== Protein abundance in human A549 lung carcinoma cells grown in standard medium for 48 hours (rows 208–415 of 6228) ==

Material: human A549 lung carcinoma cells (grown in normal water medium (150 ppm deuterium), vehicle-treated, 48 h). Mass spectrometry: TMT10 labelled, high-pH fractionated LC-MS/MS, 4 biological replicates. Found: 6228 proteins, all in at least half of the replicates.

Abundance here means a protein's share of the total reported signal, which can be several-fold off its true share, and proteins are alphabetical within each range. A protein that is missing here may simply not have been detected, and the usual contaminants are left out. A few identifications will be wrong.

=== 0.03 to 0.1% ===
Multidrug resistance-associated protein 1 (ABCC1); ATP-binding cassette sub-family E member 1 (ABCE1); ATP-binding cassette sub-family F member 1 (ABCF1); Acetyl-CoA carboxylase 1 (ACACA); Apoptotic chromatin condensation inducer in the nucleus (ACIN1); Actin-related protein 3 (ACTR3); Double-stranded RNA-specific adenosine deaminase (ADAR); Aldo-keto reductase family 1 member B1 (AKR1B1); Annexin A4 (ANXA4); Annexin A5 (ANXA5); AP-2 complex subunit alpha-1 (AP2A1); AP-2 complex subunit beta (AP2B1); Rho GDP-dissociation inhibitor 1 (ARHGDIA); Bifunctional purine biosynthesis protein ATIC (ATIC); ATP synthase F(1) complex subunit beta, mitochondrial (ATP5F1B); Tyrosine-protein kinase BAZ1B (BAZ1B); B-cell receptor-associated protein 31 (BCAP31); Bcl-2-associated transcription factor 1 (BCLAF1); eIF5-mimic protein 2 (BZW1).
Calcyclin-binding protein (CACYBP); Calpain-2 catalytic subunit (CAPN2); Caprin-1 (CAPRIN1); Caveolae-associated protein 1 (CAVIN1); T-complex protein 1 subunit gamma (CCT3); T-complex protein 1 subunit zeta (CCT6A); Chromodomain-helicase-DNA-binding protein 4 (CHD4); CAP-Gly domain-containing linker protein 1 (CLIP1); Coatomer subunit beta' (COPB2); Coronin-1C (CORO1C); Carbamoyl-phosphate synthase [ammonia], mitochondrial (CPS1); Cold shock domain-containing protein E1 (CSDE1); Catenin alpha-1 (CTNNA1); CTP synthase 1 (CTPS1); Dynactin subunit 1 (DCTN1); DNA damage-binding protein 1 (DDB1); ATP-dependent RNA helicase DDX1 (DDX1); Probable ATP-dependent RNA helicase DDX17 (DDX17); ATP-dependent RNA helicase DDX18 (DDX18).
Spliceosome RNA helicase DDX39B (DDX39B); ATP-dependent RNA helicase DHX15 (DHX15); DnaJ homolog subfamily C member 7 (DNAJC7); Dynamin-1 (DNM1); Dihydropyrimidinase-related protein 2 (DPYSL2); Destrin (DSTN); Cytoplasmic dynein 1 intermediate chain 2 (DYNC1I2); Early endosome antigen 1 (EEA1); 116 kDa U5 small nuclear ribonucleoprotein component (EFTUD2); Epidermal growth factor receptor (EGFR); Eukaryotic translation initiation factor 2 subunit 2 (EIF2S2); Eukaryotic translation initiation factor 2 subunit 3 (EIF2S3/EIF2S3B); Eukaryotic translation initiation factor 3 subunit B (EIF3B); Eukaryotic translation initiation factor 3 subunit C (EIF3C/EIF3CL); Eukaryotic translation initiation factor 3 subunit L (EIF3L); Eukaryotic translation initiation factor 4B (EIF4B); Eukaryotic translation initiation factor 4 gamma 2 (EIF4G2); Eukaryotic translation initiation factor 5A-1 (EIF5A/EIF5AL1); Fatty acid-binding protein 5 (FABP5).
Protein flightless-1 homolog (FLII); Far upstream element-binding protein 1 (FUBP1); Neutral alpha-glucosidase AB (GANAB); Glycine--tRNA ligase (GARS1); Trifunctional purine biosynthetic protein adenosine-3 (GART); Gem-associated protein 5 (GEMIN5); Glutamine--fructose-6-phosphate aminotransferase [isomerizing] 1 (GFPT1); Glutaredoxin-3 (GLRX3); GMP synthase [glutamine-hydrolyzing] (GMPS); Aspartate aminotransferase, mitochondrial (GOT2); Eukaryotic peptide chain release factor GTP-binding subunit ERF3A (GSPT1); Glutathione reductase, mitochondrial (GSR); Glutathione S-transferase P (GSTP1); Histone H2AX (H2AX); Histone H3.2 (H3C15/H3-4/H3C1/…); Trifunctional enzyme subunit beta, mitochondrial (HADHB); Histidine--tRNA ligase, cytoplasmic (HARS1); Hepatoma-derived growth factor (HDGF); Heterogeneous nuclear ribonucleoprotein D0 (HNRNPD).
Heterogeneous nuclear ribonucleoprotein D-like (HNRNPDL); Heterogeneous nuclear ribonucleoprotein F (HNRNPF); Heterogeneous nuclear ribonucleoprotein U-like protein 1 (HNRNPUL1); Heat shock-related 70 kDa protein 2 (HSPA2); Heat shock protein beta-1 (HSPB1); Hypoxia up-regulated protein 1 (HYOU1); Isoleucine--tRNA ligase, cytoplasmic (IARS1); Isoleucine--tRNA ligase, mitochondrial (IARS2); Isocitrate dehydrogenase [NADP] cytoplasmic (IDH1); Insulin-like growth factor 2 mRNA-binding protein 1 (IGF2BP1); Importin-5 (IPO5); Integrin alpha-V (ITGAV); Lysine--tRNA ligase (KARS1); Far upstream element-binding protein 2 (KHSRP); Kinesin light chain 1 (KLC1); Importin subunit beta-1 (KPNB1); Kynureninase (KYNU); La-related protein 1 (LARP1); Leucine--tRNA ligase, cytoplasmic (LARS1).
LIM and SH3 domain protein 1 (LASP1); Galectin-1 (LGALS1); Lamin-B2 (LMNB2); Leucine-rich repeat flightless-interacting protein 1 (LRRFIP1); Leukotriene A-4 hydrolase (LTA4H); Ensconsin (MAP7); DNA replication licensing factor MCM2 (MCM2); DNA replication licensing factor MCM3 (MCM3); DNA replication licensing factor MCM4 (MCM4); Malate dehydrogenase, cytoplasmic (MDH1); Malate dehydrogenase, mitochondrial (MDH2); Myosin phosphatase Rho-interacting protein (MPRIP); DNA mismatch repair protein Msh6 (MSH6); Major vault protein (MVP); Unconventional myosin-Ib (MYO1B); Unconventional myosin-Ic (MYO1C); N-alpha-acetyltransferase 15, NatA auxiliary subunit (NAA15); Nuclear autoantigenic sperm protein (NASP); Nucleolar and coiled-body phosphoprotein 1 (NOLC1).
28S rRNA (cytosine(4447)-C(5))-methyltransferase (NOP2); Puromycin-sensitive aminopeptidase (NPEPPS); NAD(P)H dehydrogenase [quinone] 1 (NQO1); Nuclear migration protein nudC (NUDC); Nuclear pore complex protein Nup93 (NUP93); Platelet-activating factor acetylhydrolase IB subunit beta (PAFAH1B1); Bifunctional phosphoribosylaminoimidazole carboxylase/phosphoribosylaminoimidazole succinocarboxamide synthetase (PAICS); Palladin (PALLD); Parkinson disease protein 7 (PARK7); Poly(rC)-binding protein 1 (PCBP1); Phosphoribosylformylglycinamidine synthase (PFAS); Phosphoglycerate mutase 1 (PGAM1); Prohibitin-2 (PHB2); Presequence protease, mitochondrial (PITRM1); Inorganic pyrophosphatase (PPA1); Peptidyl-prolyl cis-trans isomerase B (PPIB); Protein phosphatase 1G (PPM1G); Protein phosphatase 1 regulatory subunit 12A (PPP1R12A); Protein arginine N-methyltransferase 1 (PRMT1).
Phosphoserine aminotransferase (PSAT1); PC4 and SFRS1-interacting protein (PSIP1); Proteasome subunit alpha type-7 (PSMA7); 26S proteasome regulatory subunit 4 (PSMC1); 26S proteasome non-ATPase regulatory subunit 11 (PSMD11); 26S proteasome non-ATPase regulatory subunit 2 (PSMD2); 26S proteasome non-ATPase regulatory subunit 3 (PSMD3); Prostaglandin reductase 1 (PTGR1); Poly(U)-binding-splicing factor PUF60 (PUF60); Glycogen phosphorylase, brain form (PYGB); DNA repair protein RAD50 (RAD50); Ankycorbin (RAI14); GTP-binding nuclear protein Ran (RAN); Arginine--tRNA ligase, cytoplasmic (RARS1); RNA-binding protein 14 (RBM14); ATP-dependent DNA helicase Q1 (RECQL); RNA polymerase II-associated protein 3 (RPAP3); Large ribosomal subunit protein uL1 (RPL10A); Large ribosomal subunit protein eL13 (RPL13).
Large ribosomal subunit protein uL13 (RPL13A); Large ribosomal subunit protein uL23 (RPL23A); Large ribosomal subunit protein eL24 (RPL24); Large ribosomal subunit protein eL6 (RPL6); Large ribosomal subunit protein uL30 (RPL7); Large ribosomal subunit protein eL8 (RPL7A); Dolichyl-diphosphooligosaccharide--protein glycosyltransferase subunit 1 (RPN1); Small ribosomal subunit protein uS17 (RPS11); Small ribosomal subunit protein eS12 (RPS12); Small ribosomal subunit protein uS5 (RPS2); Small ribosomal subunit protein eS6 (RPS6); Small ribosomal subunit protein eS7 (RPS7); Small ribosomal subunit protein eS8 (RPS8); Ribosomal L1 domain-containing protein 1 (RSL1D1); RNA-splicing ligase RtcB homolog (RTCB); RuvB-like 2 (RUVBL2); Septin-9 (SEPTIN9); SERPINE1 mRNA-binding protein 1 (SERBP1); Splicing factor 3B subunit 2 (SF3B2).
Splicing factor 3B subunit 3 (SF3B3); 14-3-3 protein sigma (SFN); ADP/ATP translocase 2 (SLC25A5); STE20-like serine/threonine-protein kinase (SLK); SWI/SNF-related matrix-associated actin-dependent regulator of chromatin subfamily A member 5 (SMARCA5); Structural maintenance of chromosomes protein 3 (SMC3); C-Jun-amino-terminal kinase-interacting protein 4 (SPAG9); Signal recognition particle subunit SRP68 (SRP68); Serrate RNA effector molecule homolog (SRRT); FACT complex subunit SSRP1 (SSRP1); Signal transducer and activator of transcription 1-alpha/beta (STAT1); Serine-threonine kinase receptor-associated protein (STRAP); Threonine--tRNA ligase 1, cytoplasmic (TARS1); T-complex protein 1 subunit alpha (TCP1); Testin (TES); Transferrin receptor protein 1 (TFRC); Transforming growth factor-beta-induced protein ig-h3 (TGFBI); Protein-glutamine gamma-glutamyltransferase 2 (TGM2); Thyroid hormone receptor-associated protein 3 (THRAP3).
182 kDa tankyrase-1-binding protein (TNKS1BP1); Mitochondrial import receptor subunit TOM70 (TOMM70); DNA topoisomerase 1 (TOP1); DNA topoisomerase 2-beta (TOP2B); Tropomyosin alpha-4 chain (TPM4); Heat shock protein 75 kDa, mitochondrial (TRAP1); Elongation factor Tu, mitochondrial (TUFM); Thioredoxin reductase 1, cytoplasmic (TXNRD1); SUMO-activating enzyme subunit 2 (UBA2); Ubiquitin-associated protein 2-like (UBAP2L); E3 ubiquitin-protein ligase UBR4 (UBR4); Nucleolar transcription factor 1 (UBTF); Ubiquitin carboxyl-terminal hydrolase 5 (USP5); Ubiquitin carboxyl-terminal hydrolase 9X (USP9X); Non-selective voltage-gated ion channel VDAC2 (VDAC2); Exportin-1 (XPO1); 5'-3' exoribonuclease 2 (XRN2); Tyrosine--tRNA ligase, cytoplasmic (YARS1).